== CDKAL1 tRNA-t(6)A37 methylthiotransferase, Sus scrofa [F1RUG0] ==

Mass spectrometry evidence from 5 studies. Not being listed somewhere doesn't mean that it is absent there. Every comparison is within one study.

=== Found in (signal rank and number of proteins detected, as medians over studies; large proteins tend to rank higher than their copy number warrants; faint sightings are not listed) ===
* pancreatic ductal organoids	rank 2900 of 8300 (1 study)
* pancreas	rank 3100 of 6500 (2 studies, 2900 to 3300)
* liver	rank 3800 of 5600 (1 study)
* anterior pituitary cells	rank 4300 of 6400 (1 study)